## Ddx1 – ATP-dependent RNA helicase DDX1, Rattus norvegicus

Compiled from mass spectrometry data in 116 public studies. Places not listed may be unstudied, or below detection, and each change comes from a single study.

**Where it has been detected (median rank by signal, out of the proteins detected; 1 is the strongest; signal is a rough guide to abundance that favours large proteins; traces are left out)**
  oligodendrocyte precursor cells | #140 of 3400 (1 study)
  INS-1E cells | #210 of 6300 (2 studies, 100 to 320)
  RCS cells | #180 of 3400 (1 study)
  neurointermediate lobe of pituitary | #280 of 7400 (2 studies, 240 to 320)
  cardiac fibroblasts | #210 of 2800 (1 study)
  PC12 cells | #280 of 3600 (3 studies, 200 to 1000)
  heart primordium | #400 of 7200 (1 study)
  INS-1 832/13 cells | #290 of 3200 (1 study)
  INS-1 cells | #380 of 5000 (1 study)
  visual cortex | #240 of 1900 (1 study)
  cerebellum molecular layer | #410 of 5100 (1 study)
  primitive heart tube | #490 of 7100 (1 study)
  thymus | #370 of 3800 (1 study)
  cardiomyocyte-neuron co-culture | #310 of 2500 (1 study)
  right atrium | #500 of 5700 (1 study)
  ovary | #320 of 2400 (1 study)
  left atrium | #530 of 5600 (1 study)
  cardiomyocytes | #430 of 3500 (4 studies, 260 to 1600)
  cortical neurons | #440 of 3300 (2 studies, 250 to 630)
  ependymal cells | #260 of 1100 (1 study)
  cerebellar white matter | #560 of 4900 (1 study)
  lateral septum | #510 of 3800 (1 study)
  left ventricle | #650 of 5400 (1 study)
  medial amygdala | #620 of 4500 (1 study)
  cochlea | #410 of 2000 (1 study)
  bone marrow mesenchymal stromal cells | #790 of 7300 (1 study)
  cultured neuronal cells | #730 of 6300 (1 study)
  prostate | #580 of 3900 (1 study)
  astrocytes | #450 of 2200 (2 studies)
  testis | #600 of 3000 (4 studies, 460 to 720)
  heart ventricle | #510 of 2100 (1 study)
  right ventricle | #630 of 3200 (2 studies, 580 to 680)
  frontal cortex | #860 of 5800 (2 studies, 380 to 1300)
  hippocampus | #740 of 4200 (10 studies, middle half 650 to 780)
  glomerulus | #920 of 6200 (1 study)
  spinal cord | #890 of 5500 (4 studies, 440 to 2300)
  retina | #320 of 690 (1 study)
  medial prefrontal cortex | #850 of 4500 (1 study)
  lung | #910 of 5100 (3 studies, 770 to 940)
  submandibular gland | #870 of 4700 (1 study)
  trigeminal ganglion | #900 of 4800 (1 study)
  spleen | #680 of 2600 (1 study)
  colon | #580 of 1800 (1 study)
  NR8383 cells | #840 of 3700 (2 studies, 590 to 1100)
  R28 cells | #910 of 4200 (1 study)
  brain | #800 of 3200 (9 studies, middle half 610 to 920)
  kidney tubules | #1100 of 5900 (1 study)
  kidney | #910 of 4000 (6 studies, 760 to 1100)
  nucleus accumbens | #1100 of 5900 (2 studies, 990 to 1300)
  spinal dorsal horn | #600 of 1700 (1 study)
  C6 cells | #470 of 1100 (2 studies, 410 to 540)
  neocortex | #850 of 3300 (1 study)
  atrial cardiomyocytes | #990 of 4400 (1 study)
  liver | #890 of 3300 (13 studies, middle half 760 to 1100)
  skeletal muscle | #790 of 2600 (2 studies, 680 to 910)
  skin | #440 of 780 (1 study)
  biotube graft | #660 of 1600 (1 study)
  plantaris muscle | #590 of 1100 (1 study)
  NR8383 macrophages | #670 of 1300 (1 study)
  heart | #1100 of 3100 (12 studies, middle half 680 to 1300)
  liver microtissues | #580 of 880 (1 study)
  heart left ventricle | #1200 of 3300 (4 studies, 340 to 1500)
  spermatids | #1400 of 4200 (1 study)
  muscle | #830 of 1400 (1 study)
  cerebral cortex | #1500 of 3900 (1 study)
  spermatocytes | #1700 of 4300 (1 study)
  primary hepatocytes | #1200 of 2200 (1 study)
  Sertoli cells | #1900 of 4400 (1 study)

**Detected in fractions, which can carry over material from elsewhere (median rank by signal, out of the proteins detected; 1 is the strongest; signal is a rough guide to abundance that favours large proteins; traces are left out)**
  INS-1E cells, membranes | #190 of 9300 (1 study)
  INS-1E cells, nucleus | #350 of 9300 (1 study)
  spermatids, manchette | #210 of 1700 (1 study)
  INS-1E cells, cytoplasm | #510 of 6800 (1 study)
  frontal cortex, synaptosomes | #510 of 6700 (1 study)
  PC12 cells, culture medium | #290 of 1900 (1 study)
  forebrain, nucleus | #220 of 850 (1 study)
  right ventricle, mitochondria | #400 of 2500 (1 study)
  hippocampus, synaptosomes | #390 of 2100 (1 study)
  cultured neuronal cells, culture medium | #520 of 2900 (1 study)
  cultured neurons, membranes | #490 of 2300 (1 study)
  prefrontal cortex, synaptosomes | #470 of 1800 (1 study)
  cardiomyocytes, membranes and myofilaments | #430 of 1500 (1 study)
  brain, synaptic vesicles | #690 of 3200 (1 study)
  L6 myoblasts, membranes | #1200 of 6200 (1 study)
  hippocampus, synaptoneurosomes | #1100 of 3800 (1 study)
  liver, microsomes | #1400 of 5400 (1 study)

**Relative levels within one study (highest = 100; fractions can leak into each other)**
  testis 100, kidney 58, brain 57, skeletal muscle 52, down to heart 35
  fractions of INS-1E cells: membranes 100, nucleus 78, whole 52, cytoplasm 47

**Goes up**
  membrane-enriched fraction of rat L6 myoblast cell line differentiated into myotubes; 7-day myotubes vs undifferentiated myoblasts: 1.3-fold (n=3)

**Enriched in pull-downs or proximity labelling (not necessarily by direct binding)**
  anti-AKAP2 immunoprecipitations from primary rat cardiac fibroblasts; AKAP2 immunoprecipitation vs control IgG: quantified only in AKAP2 IP (n=3)
  anti-HA pull-downs from rat INS-1E cells; Tent5a wild-type pull-down vs uninduced control pull-down: 6.9-fold (n=4)
  anti-HA pull-downs from rat INS-1E cells; catalytically inactive Tent5a M1 pull-down vs uninduced control pull-down: 11-fold (n=4)

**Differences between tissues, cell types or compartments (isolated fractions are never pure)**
  Rattus norvegicus; cardiac fibroblasts vs cardiomyocytes: 1.7-fold higher (n=3)
  Rattus norvegicus INS-1E cells; cytoplasm vs total lysate: 1.5-fold lower (n=3)
  Rattus norvegicus INS-1E cells; membrane fraction vs total lysate: 1.6-fold higher (n=3)
  Rattus norvegicus; testis vs liver, both fresh frozen: 1.7-fold higher (n=4)
  Rattus norvegicus; testis vs kidney: 1.5-fold higher (n=4)
  Rattus norvegicus; testis vs liver: 1.7-fold higher (n=3)